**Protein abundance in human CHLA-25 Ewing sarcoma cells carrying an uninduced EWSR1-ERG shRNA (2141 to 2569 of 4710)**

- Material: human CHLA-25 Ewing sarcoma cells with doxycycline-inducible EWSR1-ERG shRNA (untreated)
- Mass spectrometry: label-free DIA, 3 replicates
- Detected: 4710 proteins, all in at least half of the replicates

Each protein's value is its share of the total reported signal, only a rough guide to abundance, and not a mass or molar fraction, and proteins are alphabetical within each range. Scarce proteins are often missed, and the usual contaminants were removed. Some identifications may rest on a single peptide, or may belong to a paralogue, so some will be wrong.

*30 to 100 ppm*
- AARSD1, Alanyl-tRNA editing protein Aarsd1 [Q9BTE6]
- AASS, Alpha-aminoadipic semialdehyde synthase, mitochondrial [Q9UDR5]
- ACSL4, Long-chain-fatty-acid--CoA ligase 4 [O60488]
- ACSS1, Acetyl-coenzyme A synthetase 2-like, mitochondrial [Q9NUB1]
- ACTR10, Actin-related protein 10 [Q9NZ32]
- ACTR1B, Beta-centractin [P42025]
- ADAM10, Disintegrin and metalloproteinase domain-containing protein 10 [O14672]
- AHCTF1, Protein ELYS [Q8WYP5]
- AHNAK2, Protein AHNAK2 [Q8IVF2]
- AK4, Adenylate kinase 4, mitochondrial [P27144]
- AK5, Adenylate kinase isoenzyme 5 [Q9Y6K8]
- AKAP13, A-kinase anchor protein 13 [Q12802]
- AKAP8, A-kinase anchor protein 8 [O43823]
- AKAP8L, A-kinase anchor protein 8-like [Q9ULX6]
- ALG5, Dolichyl-phosphate beta-glucosyltransferase [Q9Y673]
- ANKLE2, Ankyrin repeat and LEM domain-containing protein 2 [Q86XL3]
- ANO6, Anoctamin-6 [Q4KMQ2]
- AP2S1, AP-2 complex subunit sigma [P53680]
- ARFGAP1, ADP-ribosylation factor GTPase-activating protein 1 [Q8N6T3]
- ARHGAP4, Rho GTPase-activating protein 4 [P98171]
- ARHGEF7, Rho guanine nucleotide exchange factor 7 [Q14155]
- ARIH2, E3 ubiquitin-protein ligase ARIH2 [O95376]
- ARL2, ADP-ribosylation factor-like protein 2 [P36404]
- ARMT1, Damage-control phosphatase ARMT1 [Q9H993]
- ARPP19, cAMP-regulated phosphoprotein 19 [P56211]
- ASF1A, Histone chaperone ASF1A [Q9Y294]
- ASH2L, Set1/Ash2 histone methyltransferase complex subunit ASH2 [Q9UBL3]
- ASPH, Aspartyl/asparaginyl beta-hydroxylase [Q12797]
- ATAD1, Outer mitochondrial transmembrane helix translocase [Q8NBU5]
- ATG9A, Autophagy-related protein 9A [Q7Z3C6]
- ATP13A1, Endoplasmic reticulum transmembrane helix translocase [Q9HD20]
- ATP6V1G1, V-type proton ATPase subunit G 1 [O75348]
- ATP6V1H, V-type proton ATPase subunit H [Q9UI12]
- ATPAF1, ATP synthase mitochondrial F1 complex assembly factor 1 [Q5TC12]
- BAZ1A, Bromodomain adjacent to zinc finger domain protein 1A [Q9NRL2]
- BCAS3, BCAS3 microtubule associated cell migration factor [Q9H6U6]
- BCAT1, Branched-chain-amino-acid aminotransferase, cytosolic [P54687]
- BCAT2, Branched-chain-amino-acid aminotransferase, mitochondrial [O15382]
- BPNT2, Golgi-resident adenosine 3',5'-bisphosphate 3'-phosphatase [Q9NX62]
- BRIX1, Ribosome biogenesis protein BRX1 homolog [Q8TDN6]
- BROX, BRO1 domain-containing protein BROX [Q5VW32]
- BTAF1, TATA-binding protein-associated factor 172 [O14981]
- CAMK1D, Calcium/calmodulin-dependent protein kinase type 1D [Q8IU85]
- CAPG, Macrophage-capping protein [P40121]
- CASC3, Protein CASC3 [O15234]
- CASK, Peripheral plasma membrane protein CASK [O14936]
- CAST, Calpastatin [P20810]
- CD59, CD59 glycoprotein [P13987]
- CDC27, Cell division cycle protein 27 homolog [P30260]
- CDC40, Pre-mRNA-processing factor 17 [O60508]
- CDC73, Parafibromin [Q6P1J9]
- CDK4, Cyclin-dependent kinase 4 [P11802]
- CDK5, Cyclin-dependent kinase 5 [Q00535]
- CDKN2AIP, CDKN2A-interacting protein [Q9NXV6]
- CEP170, Centrosomal protein of 170 kDa [Q5SW79]
- CEP290, Centrosomal protein of 290 kDa [O15078]
- CFAP74, Cilia- and flagella-associated protein 74 [Q9C0B2]
- CGN, Cingulin [Q9P2M7]
- CHCHD3, MICOS complex subunit MIC19 [Q9NX63]
- CHID1, Chitinase domain-containing protein 1 [Q9BWS9]
- CHPF, Chondroitin sulfate synthase 2 [Q8IZ52]
- CHTOP, Chromatin target of PRMT1 protein [Q9Y3Y2]
- CKMT1A, Creatine kinase U-type, mitochondrial [P12532]
- CLCC1, Chloride channel CLIC-like protein 1 [Q96S66]
- CLINT1, Clathrin interactor 1 [Q14677]
- CLPB, Mitochondrial disaggregase [Q9H078]
- CNOT2, CCR4-NOT transcription complex subunit 2 [Q9NZN8]
- CNOT3, CCR4-NOT transcription complex subunit 3 [O75175]
- CNTNAP1, Contactin-associated protein 1 [P78357]
- CNTRL, Centriolin [Q7Z7A1]
- COG4, Conserved oligomeric Golgi complex subunit 4 [Q9H9E3]
- COPS7B, COP9 signalosome complex subunit 7b [Q9H9Q2]
- CRNKL1, Crooked neck-like protein 1 [Q9BZJ0]
- CRTAP, Cartilage-associated protein [O75718]
- CTSA, Lysosomal protective protein [P10619]
- CUEDC2, CUE domain-containing protein 2 [Q9H467]
- CUX1, Homeobox protein cut-like 1 [P39880]
- CXADR, Coxsackievirus and adenovirus receptor [P78310]
- CZIB, CXXC motif containing zinc binding protein [Q9NWV4]
- DCAF1, DDB1- and CUL4-associated factor 1 [Q9Y4B6]
- DCAF7, DDB1- and CUL4-associated factor 7 [P61962]
- DCPS, m7GpppX diphosphatase [Q96C86]
- DCXR, L-xylulose reductase [Q7Z4W1]
- DDAH2, Putative hydrolase DDAH2 [O95865]
- DDRGK1, DDRGK domain-containing protein 1 [Q96HY6]
- DDX19A, ATP-dependent RNA helicase DDX19A [Q9NUU7]
- DDX24, ATP-dependent RNA helicase DDX24 [Q9GZR7]
- DERL1, Derlin-1 [Q9BUN8]
- DERPC, Decreased expression in renal and prostate cancer protein [P0CG12]
- DFFA, DNA fragmentation factor subunit alpha [O00273]
- DIS3L2, DIS3-like exonuclease 2 [Q8IYB7]
- DNAJC2, DnaJ homolog subfamily C member 2 [Q99543]
- DOCK7, Dedicator of cytokinesis protein 7 [Q96N67]
- DPP7, Dipeptidyl peptidase 2 [Q9UHL4]
- DR1, Protein Dr1 [Q01658]
- DRAP1, Dr1-associated corepressor [Q14919]
- DUS3L, tRNA-dihydrouridine(47) synthase [NAD(P)(+)]-like [Q96G46]
- EARS2, Nondiscriminating glutamyl-tRNA synthetase EARS2, mitochondrial [Q5JPH6]
- EBNA1BP2, Probable rRNA-processing protein EBP2 [Q99848]
- ECHDC1, Ethylmalonyl-CoA decarboxylase [Q9NTX5]
- EFL1, Elongation factor-like GTPase 1 [Q7Z2Z2]
- EIF2AK2, Interferon-induced, double-stranded RNA-activated protein kinase [P19525]
- EIF2B1, Translation initiation factor eIF2B subunit alpha [Q14232]
- ELP2, Elongator complex protein 2 [Q6IA86]
- ERGIC1, Endoplasmic reticulum-Golgi intermediate compartment protein 1 [Q969X5]
- ESYT2, Extended synaptotagmin-2 [A0FGR8]
- EXOC4, Exocyst complex component 4 [Q96A65]
- EXOSC7, Exosome complex component RRP42 [Q15024]
- FADS1, Acyl-CoA (8-3)-desaturase [O60427]
- FAM120B, Constitutive coactivator of peroxisome proliferator-activated receptor gamma [Q96EK7]
- FAM171A2, Protein FAM171A2 [A8MVW0]
- FAM98A, Protein FAM98A [Q8NCA5]
- FANCI, Fanconi anemia group I protein [Q9NVI1]
- FBXL8, F-box/LRR-repeat protein 8 [Q96CD0]
- FDXR, NADPH:adrenodoxin oxidoreductase, mitochondrial [P22570]
- FERMT3, Fermitin family homolog 3 [Q86UX7]
- FMR1, Fragile X messenger ribonucleoprotein 1 [Q06787]
- FNTA, Protein farnesyltransferase/geranylgeranyltransferase type-1 subunit alpha [P49354]
- GABARAPL2, Gamma-aminobutyric acid receptor-associated protein-like 2 [P60520]
- GALNT2, Polypeptide N-acetylgalactosaminyltransferase 2 [Q10471]
- GBP5, Guanylate-binding protein 5 [Q96PP8]
- GCC2, GRIP and coiled-coil domain-containing protein 2 [Q8IWJ2]
- GCLM, Glutamate--cysteine ligase regulatory subunit [P48507]
- GDAP1, Ganglioside-induced differentiation-associated protein 1 [Q8TB36]
- GDPD5, Glycerophosphodiester phosphodiesterase domain-containing protein 5 [Q8WTR4]
- GEMIN4, Gem-associated protein 4 [P57678]
- GLB1, Beta-galactosidase [P16278]
- GMPPA, Mannose-1-phosphate guanylyltransferase regulatory subunit alpha [Q96IJ6]
- GNA11, Guanine nucleotide-binding protein subunit alpha-11 [P29992]
- GNPNAT1, Glucosamine 6-phosphate N-acetyltransferase [Q96EK6]
- GRB2, Growth factor receptor-bound protein 2 [P62993]
- GRK2, Beta-adrenergic receptor kinase 1 [P25098]
- GUK1, Guanylate kinase [Q16774]
- H1-4, Histone H1.4 [P10412]
- HARS2, Histidine--tRNA ligase, mitochondrial [P49590]
- HAS1, Hyaluronan synthase 1 [Q92839]
- HELLS, Lymphoid-specific helicase [Q9NRZ9]
- HGH1, Protein HGH1 homolog [Q9BTY7]
- HIKESHI, Protein Hikeshi [Q53FT3]
- HLA-F, HLA class I histocompatibility antigen, alpha chain F [P30511]
- HMGCL, Hydroxymethylglutaryl-CoA lyase, mitochondrial [P35914]
- HOOK3, Protein Hook homolog 3 [Q86VS8]
- IFI16, Gamma-interferon-inducible protein 16 [Q16666]
- IGBP1, Immunoglobulin-binding protein 1 [P78318]
- IK, Protein Red [Q13123]
- ILKAP, Integrin-linked kinase-associated serine/threonine phosphatase 2C [Q9H0C8]
- INPPL1, Phosphatidylinositol 3,4,5-trisphosphate 5-phosphatase 2 [O15357]
- INTS1, Integrator complex subunit 1 [Q8N201]
- IRF2BPL, Probable E3 ubiquitin-protein ligase IRF2BPL [Q9H1B7]
- ISOC2, Isochorismatase domain-containing protein 2 [Q96AB3]
- ITPR1, Inositol 1,4,5-trisphosphate-gated calcium channel ITPR1 [Q14643]
- ITSN1, Intersectin-1 [Q15811]
- IVD, Isovaleryl-CoA dehydrogenase, mitochondrial [P26440]
- JAM3, Junctional adhesion molecule C [Q9BX67]
- JUP, Junction plakoglobin [P14923]
- KAT7, Histone acetyltransferase KAT7 [O95251]
- KIF11, Kinesin-like protein KIF11 [P52732]
- L3HYPDH, Trans-3-hydroxy-L-proline dehydratase [Q96EM0]
- LAMB2, Laminin subunit beta-2 [P55268]
- LARP7, La-related protein 7 [Q4G0J3]
- LGALS3BP, Galectin-3-binding protein [Q08380]
- LLGL1, Lethal(2) giant larvae protein homolog 1 [Q15334]
- LPCAT1, Lysophosphatidylcholine acyltransferase 1 [Q8NF37]
- LRRC41, Leucine-rich repeat-containing protein 41 [Q15345]
- LSM12, Protein LSM12 [Q3MHD2]
- LTV1, Protein LTV1 homolog [Q96GA3]
- LYPLA1, Acyl-protein thioesterase 1 [O75608]
- LYRM7, Complex III assembly factor LYRM7 [Q5U5X0]
- MAN2A1, Alpha-mannosidase 2 [Q16706]
- MAP4K4, Mitogen-activated protein kinase kinase kinase kinase 4 [O95819]
- MAP7D3, MAP7 domain-containing protein 3 [Q8IWC1]
- MCAT, Malonyl-CoA-acyl carrier protein transacylase, mitochondrial [Q8IVS2]
- MCCC1, Methylcrotonoyl-CoA carboxylase subunit alpha, mitochondrial [Q96RQ3]
- MDC1, Mediator of DNA damage checkpoint protein 1 [Q14676]
- MDK, Midkine [P21741]
- ME1, NADP-dependent malic enzyme [P48163]
- MESD, LRP chaperone MESD [Q14696]
- MIA3, Transport and Golgi organization protein 1 homolog [Q5JRA6]
- MIPEP, Mitochondrial intermediate peptidase [Q99797]
- MMP2, 72 kDa type IV collagenase [P08253]
- MOB4, MOB-like protein phocein [Q9Y3A3]
- MPEG1, Macrophage-expressed gene 1 protein [Q2M385]
- MPHOSPH10, U3 small nucleolar ribonucleoprotein protein MPP10 [O00566]
- MRPL1, Large ribosomal subunit protein uL1m [Q9BYD6]
- MRPL10, Large ribosomal subunit protein uL10m [Q7Z7H8]
- MRPL12, Large ribosomal subunit protein bL12m [P52815]
- MRPL15, Large ribosomal subunit protein uL15m [Q9P015]
- MRPL19, Large ribosomal subunit protein bL19m [P49406]
- MRPL23, Large ribosomal subunit protein uL23m [Q16540]
- MRPL24, Large ribosomal subunit protein uL24m [Q96A35]
- MRPL44, Large ribosomal subunit protein mL44 [Q9H9J2]
- MRPL46, Large ribosomal subunit protein mL46 [Q9H2W6]
- MRPS22, Small ribosomal subunit protein mS22 [P82650]
- MRPS23, Small ribosomal subunit protein mS23 [Q9Y3D9]
- MRPS5, Small ribosomal subunit protein uS5m [P82675]
- MRPS9, Small ribosomal subunit protein uS9m [P82933]
- MTPAP, Poly(A) RNA polymerase, mitochondrial [Q9NVV4]
- MYL1, Myosin light chain 1/3, skeletal muscle isoform [P05976]
- MYO5C, Unconventional myosin-Vc [Q9NQX4]
- NAA10, N-alpha-acetyltransferase 10 [P41227]
- NAGK, N-acetyl-D-glucosamine kinase [Q9UJ70]
- NAIP, Baculoviral IAP repeat-containing protein 1 [Q13075]
- NAPG, Gamma-soluble NSF attachment protein [Q99747]
- NCAM1, Neural cell adhesion molecule 1 [P13591]
- NCAPH, Condensin complex subunit 2 [Q15003]
- NDUFA10, NADH dehydrogenase [ubiquinone] 1 alpha subcomplex subunit 10, mitochondrial [O95299]
- NDUFV1, NADH dehydrogenase [ubiquinone] flavoprotein 1, mitochondrial [P49821]
- NECAP2, Adaptin ear-binding coat-associated protein 2 [Q9NVZ3]
- NEFM, Neurofilament medium polypeptide [P07197]
- NELFA, Negative elongation factor A [Q9H3P2]
- NELFCD, Negative elongation factor C/D [Q8IXH7]
- NEMF, Ribosome quality control complex subunit NEMF [O60524]
- NIF3L1, NIF3-like protein 1 [Q9GZT8]
- NIFK, MKI67 FHA domain-interacting nucleolar phosphoprotein [Q9BYG3]
- NIT1, Deaminated glutathione amidase [Q86X76]
- NKRF, NF-kappa-B-repressing factor [O15226]
- NME3, Nucleoside diphosphate kinase 3 [Q13232]
- NOL6, Nucleolar protein 6 [Q9H6R4]
- NPAT, Protein NPAT [Q14207]
- NPM3, Nucleoplasmin-3 [O75607]
- NQO2, Ribosyldihydronicotinamide dehydrogenase [quinone] [P16083]
- NRBP1, Nuclear receptor-binding protein [Q9UHY1]
- NSMCE3, Non-structural maintenance of chromosomes element 3 homolog [Q96MG7]
- NUDCD3, NudC domain-containing protein 3 [Q8IVD9]
- NUDT4, Diphosphoinositol polyphosphate phosphohydrolase 2 [Q9NZJ9]
- NUF2, Kinetochore protein Nuf2 [Q9BZD4]
- NUP35, Nucleoporin NUP35 [Q8NFH5]
- NUP85, Nuclear pore complex protein Nup85 [Q9BW27]
- ORC3, Origin recognition complex subunit 3 [Q9UBD5]
- OSBPL8, Oxysterol-binding protein-related protein 8 [Q9BZF1]
- OXR1, Oxidation resistance protein 1 [Q8N573]
- PAK1, Serine/threonine-protein kinase PAK 1 [Q13153]
- PALLD, Palladin [Q8WX93]
- PALS2, Protein PALS2 [Q9NZW5]
- PANK4, 4'-phosphopantetheine phosphatase [Q9NVE7]
- PARN, Poly(A)-specific ribonuclease PARN [O95453]
- PAWR, PRKC apoptosis WT1 regulator protein [Q96IZ0]
- PAXX, Protein PAXX [Q9BUH6]
- PDHX, Pyruvate dehydrogenase protein X component, mitochondrial [O00330]
- PDS5A, Sister chromatid cohesion protein PDS5 homolog A [Q29RF7]
- PDXP, Chronophin [Q96GD0]
- PECAM1, Platelet endothelial cell adhesion molecule [P16284]
- PIK3C2A, Phosphatidylinositol 4-phosphate 3-kinase C2 domain-containing subunit alpha [O00443]
- PIP4K2B, Phosphatidylinositol 5-phosphate 4-kinase type-2 beta [P78356]
- PIP4K2C, Phosphatidylinositol 5-phosphate 4-kinase type-2 gamma [Q8TBX8]
- PIWIL1, Piwi-like protein 1 [Q96J94]
- PKP1, Plakophilin-1 [Q13835]
- PLBD2, Putative phospholipase B-like 2 [Q8NHP8]
- PLEKHO2, Pleckstrin homology domain-containing family O member 2 [Q8TD55]
- PNMA2, Paraneoplastic antigen Ma2 [Q9UL42]
- POGLUT3, Protein O-glucosyltransferase 3 [Q7Z4H8]
- POLA2, DNA polymerase alpha subunit B [Q14181]
- POLR2C, DNA-directed RNA polymerase II subunit RPB3 [P19387]
- POLR2E, DNA-directed RNA polymerases I, II, and III subunit RPABC1 [P19388]
- POLR2H, DNA-directed RNA polymerases I, II, and III subunit RPABC3 [P52434]
- POLR3C, DNA-directed RNA polymerase III subunit RPC3 [Q9BUI4]
- PPP1R10, Serine/threonine-protein phosphatase 1 regulatory subunit 10 [Q96QC0]
- PPP2CA, Serine/threonine-protein phosphatase 2A catalytic subunit alpha isoform [P67775]
- PPP2R1B, Serine/threonine-protein phosphatase 2A 65 kDa regulatory subunit A beta isoform [P30154]
- PPP3R1, Calcineurin subunit B type 1 [P63098]
- PPP4R1, Serine/threonine-protein phosphatase 4 regulatory subunit 1 [Q8TF05]
- PQBP1, Polyglutamine-binding protein 1 [O60828]
- PRCP, Lysosomal Pro-X carboxypeptidase [P42785]
- PRKCA, Protein kinase C alpha type [P17252]
- PRP4K, Serine/threonine-protein kinase PRP4 homolog [Q13523]
- PSMD9, 26S proteasome non-ATPase regulatory subunit 9 [O00233]
- PSMG1, Proteasome assembly chaperone 1 [O95456]
- PSMG2, Proteasome assembly chaperone 2 [Q969U7]
- PTGES2, Prostaglandin E synthase 2 [Q9H7Z7]
- PTGFRN, Prostaglandin F2 receptor negative regulator [Q9P2B2]
- PTGR1, Prostaglandin reductase 1 [Q14914]
- PWP1, Periodic tryptophan protein 1 homolog [Q13610]
- PXN, Paxillin [P49023]
- QSOX1, Sulfhydryl oxidase 1 [O00391]
- QTRT2, Queuine tRNA-ribosyltransferase accessory subunit 2 [Q9H974]
- RAB11A, Ras-related protein Rab-11A [P62491]
- RAB3B, Ras-related protein Rab-3B [P20337]
- RAB3GAP1, Rab3 GTPase-activating protein catalytic subunit [Q15042]
- RAD21, Double-strand-break repair protein rad21 homolog [O60216]
- RAD23A, UV excision repair protein RAD23 homolog A [P54725]
- RAP1A, Ras-related protein Rap-1A [P62834]
- RAP1GAP, Rap1 GTPase-activating protein 1 [P47736]
- RAPH1, Ras-associated and pleckstrin homology domains-containing protein 1 [Q70E73]
- RASSF5, Ras association domain-containing protein 5 [Q8WWW0]
- RBM27, RNA-binding protein 27 [Q9P2N5]
- RBP1, Retinol-binding protein 1 [P09455]
- RECQL5, ATP-dependent DNA helicase Q5 [O94762]
- RFC3, Replication factor C subunit 3 [P40938]
- RHOG, Rho-related GTP-binding protein RhoG [P84095]
- RIC1, Guanine nucleotide exchange factor subunit RIC1 [Q4ADV7]
- RMDN3, Regulator of microtubule dynamics protein 3 [Q96TC7]
- RNF20, E3 ubiquitin-protein ligase BRE1A [Q5VTR2]
- RNMT, mRNA cap guanine-N(7) methyltransferase [O43148]
- RPS26, Small ribosomal subunit protein eS26 [P62854]
- RPS6KA3, Ribosomal protein S6 kinase alpha-3 [P51812]
- RPTOR, Regulatory-associated protein of mTOR [Q8N122]
- RRP9, U3 small nucleolar RNA-interacting protein 2 [O43818]
- RSF1, Remodeling and spacing factor 1 [Q96T23]
- RTCA, RNA 3'-terminal phosphate cyclase [O00442]
- RTF2, Replication termination factor 2 [Q9BY42]
- RUFY1, RUN and FYVE domain-containing protein 1 [Q96T51]
- SACM1L, Phosphatidylinositol-3-phosphatase SAC1 [Q9NTJ5]
- SAR1B, Small COPII coat GTPase SAR1B [Q9Y6B6]
- SARS2, Serine--tRNA ligase, mitochondrial [Q9NP81]
- SCAMP2, Secretory carrier-associated membrane protein 2 [O15127]
- SCRN1, Secernin-1 [Q12765]
- SCYL1, N-terminal kinase-like protein [Q96KG9]
- SEC11A, Signal peptidase complex catalytic subunit SEC11A [P67812]
- SH3GLB1, Endophilin-B1 [Q9Y371]
- SHOC2, Leucine-rich repeat protein SHOC-2 [Q9UQ13]
- SIPA1, Signal-induced proliferation-associated protein 1 [Q96FS4]
- SIRPA, Tyrosine-protein phosphatase non-receptor type substrate 1 [P78324]
- SLC16A1, Monocarboxylate transporter 1 [P53985]
- SLC25A11, Mitochondrial 2-oxoglutarate/malate carrier protein [Q02978]
- SLC7A5, Large neutral amino acids transporter small subunit 1 [Q01650]
- SLIRP, SRA stem-loop-interacting RNA-binding protein, mitochondrial [Q9GZT3]
- SNRPB, Small nuclear ribonucleoprotein-associated proteins B and B' [P14678]
- SNTB2, Beta-2-syntrophin [Q13425]
- SPN, Leukosialin [P16150]
- SRP9, Signal recognition particle 9 kDa protein [P49458]
- SRSF10, Serine/arginine-rich splicing factor 10 [O75494]
- SSR3, Translocon-associated protein subunit gamma [Q9UNL2]
- STAG2, Cohesin subunit SA-2 [Q8N3U4]
- STK24, Serine/threonine-protein kinase 24 [Q9Y6E0]
- STK3, Serine/threonine-protein kinase 3 [Q13188]
- STMN2, Stathmin-2 [Q93045]
- STOM, Stomatin [P27105]
- STRN, Striatin [O43815]
- STX12, Syntaxin-12 [Q86Y82]
- STX7, Syntaxin-7 [O15400]
- STXBP2, Syntaxin-binding protein 2 [Q15833]
- SUCLG2, Succinate--CoA ligase [GDP-forming] subunit beta, mitochondrial [Q96I99]
- SUPV3L1, ATP-dependent RNA helicase SUPV3L1, mitochondrial [Q8IYB8]
- TAB1, TGF-beta-activated kinase 1 and MAP3K7-binding protein 1 [Q15750]
- TANC1, Protein TANC1 [Q9C0D5]
- TARS3, Threonine--tRNA ligase 2, cytoplasmic [A2RTX5]
- TBC1D9B, TBC1 domain family member 9B [Q66K14]
- TBR1, T-box brain protein 1 [Q16650]
- TEX10, Testis-expressed protein 10 [Q9NXF1]
- TEX2, Testis-expressed protein 2 [Q8IWB9]
- TGFBR1, TGF-beta receptor type-1 [P36897]
- THUMPD1, THUMP domain-containing protein 1 [Q9NXG2]
- THYN1, Thymocyte nuclear protein 1 [Q9P016]
- TIA1, Cytotoxic granule associated RNA binding protein TIA1 [P31483]
- TMA16, Translation machinery-associated protein 16 [Q96EY4]
- TMEM165, Putative divalent cation/proton antiporter TMEM165 [Q9HC07]
- TMEM205, Transmembrane protein 205 [Q6UW68]
- TMUB1, Transmembrane and ubiquitin-like domain-containing protein 1 [Q9BVT8]
- TMX2, Thioredoxin-related transmembrane protein 2 [Q9Y320]
- TMX4, Thioredoxin-related transmembrane protein 4 [Q9H1E5]
- TNRC6B, Trinucleotide repeat-containing gene 6B protein [Q9UPQ9]
- TOMM34, Mitochondrial import receptor subunit TOM34 [Q15785]
- TOMM5, Mitochondrial import receptor subunit TOM5 homolog [Q8N4H5]
- TOR1AIP1, Torsin-1A-interacting protein 1 [Q5JTV8]
- TP53, Cellular tumor antigen p53 [P04637]
- TP53RK, EKC/KEOPS complex subunit TP53RK [Q96S44]
- TRAPPC3, Trafficking protein particle complex subunit 3 [O43617]
- TRIM33, E3 ubiquitin-protein ligase TRIM33 [Q9UPN9]
- TRIP10, Cdc42-interacting protein 4 [Q15642]
- TRIP13, Pachytene checkpoint protein 2 homolog [Q15645]
- TRMT1, tRNA (guanine(26)-N(2))-dimethyltransferase [Q9NXH9]
- TRMT6, tRNA (adenine(58)-N(1))-methyltransferase non-catalytic subunit TRM6 [Q9UJA5]
- TTC1, Tetratricopeptide repeat protein 1 [Q99614]
- TXNDC12, Thioredoxin domain-containing protein 12 [O95881]
- UBA7, Ubiquitin-like modifier-activating enzyme 7 [P41226]
- UBE3A, Ubiquitin-protein ligase E3A [Q05086]
- UBXN4, UBX domain-containing protein 4 [Q92575]
- UFC1, Ubiquitin-fold modifier-conjugating enzyme 1 [Q9Y3C8]
- UIMC1, BRCA1-A complex subunit RAP80 [Q96RL1]
- UQCRB, Cytochrome b-c1 complex subunit 7 [P14927]
- USP4, Ubiquitin carboxyl-terminal hydrolase 4 [Q13107]
- USP48, Ubiquitin carboxyl-terminal hydrolase 48 [Q86UV5]
- UTP20, Small subunit processome component 20 homolog [O75691]
- UTP4, U3 small nucleolar RNA-associated protein 4 homolog [Q969X6]
- VAMP3, Vesicle-associated membrane protein 3 [Q15836]
- VCAN, Versican core protein [P13611]
- VPS13A, Intermembrane lipid transfer protein VPS13A [Q96RL7]
- VPS16, Vacuolar protein sorting-associated protein 16 homolog [Q9H269]
- VPS25, Vacuolar protein-sorting-associated protein 25 [Q9BRG1]
- VPS26B, Vacuolar protein sorting-associated protein 26B [Q4G0F5]
- WDR18, WD repeat-containing protein 18 [Q9BV38]
- WDR43, WD repeat-containing protein 43 [Q15061]
- WDR44, WD repeat-containing protein 44 [Q5JSH3]
- WHRN, Whirlin [Q9P202]
- XAB2, Pre-mRNA-splicing factor SYF1 [Q9HCS7]
- XPO4, Exportin-4 [Q9C0E2]
- YES1, Tyrosine-protein kinase Yes [P07947]
- YKT6, Synaptobrevin homolog YKT6 [O15498]
- ZC3H14, Zinc finger CCCH domain-containing protein 14 [Q6PJT7]
- ZC3H18, Zinc finger CCCH domain-containing protein 18 [Q86VM9]
- ZC3H4, Zinc finger CCCH domain-containing protein 4 [Q9UPT8]
- ZMYND11, Zinc finger MYND domain-containing protein 11 [Q15326]
- ZNF280C, Zinc finger protein 280C [Q8ND82]
- ZNRD2, Protein ZNRD2 [O60232]

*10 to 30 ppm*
- AGFG1, Arf-GAP domain and FG repeat-containing protein 1 [P52594]
- AP3M1, AP-3 complex subunit mu-1 [Q9Y2T2]
- ATP6AP1, V-type proton ATPase subunit S1 [Q15904]
- ATP6V1D, V-type proton ATPase subunit D [Q9Y5K8]
- CASP3, Caspase-3 [P42574]
- CRYBG3, Very large A-kinase anchor protein [Q68DQ2]
- CSNK2A1, Casein kinase II subunit alpha [P68400]
- DDX20, Probable ATP-dependent RNA helicase DDX20 [Q9UHI6]
- DNAJA3, DnaJ homolog subfamily A member 3, mitochondrial [Q96EY1]
- EPN1, Epsin-1 [Q9Y6I3]
- ERGIC3, Endoplasmic reticulum-Golgi intermediate compartment protein 3 [Q9Y282]
- FBN2, Fibrillin-2 [P35556]
- GBA1, Lysosomal acid glucosylceramidase [P04062]
- GRPEL1, GrpE protein homolog 1, mitochondrial [Q9HAV7]
- GSPT2, Eukaryotic peptide chain release factor GTP-binding subunit ERF3B [Q8IYD1]
- HSDL2, Hydroxysteroid dehydrogenase-like protein 2 [Q6YN16]
- IL1RAP, Interleukin-1 receptor accessory protein [Q9NPH3]
- MRPL45, Large ribosomal subunit protein mL45 [Q9BRJ2]
- MRPL49, Large ribosomal subunit protein mL49 [Q13405]
- MRPS18B, Small ribosomal subunit protein mS40 [Q9Y676]
- MRPS35, Small ribosomal subunit protein mS35 [P82673]
- NCSTN, Nicastrin [Q92542]
- NF1, Neurofibromin [P21359]
- PDCD10, Programmed cell death protein 10 [Q9BUL8]
- PDLIM7, PDZ and LIM domain protein 7 [Q9NR12]
- PHF5A, PHD finger-like domain-containing protein 5A [Q7RTV0]
- RAP1B, Ras-related protein Rap-1b [P61224]
- RIOK2, Serine/threonine-protein kinase RIO2 [Q9BVS4]
- RLIG1, RNA ligase 1 [Q8N999]
- SLU7, Pre-mRNA-splicing factor SLU7 [O95391]
- SNX18, Sorting nexin-18 [Q96RF0]
- SORT1, Sortilin [Q99523]
- TBC1D5, TBC1 domain family member 5 [Q92609]
- TBCE, Tubulin-specific chaperone E [Q15813]
- THOC3, THO complex subunit 3 [Q96J01]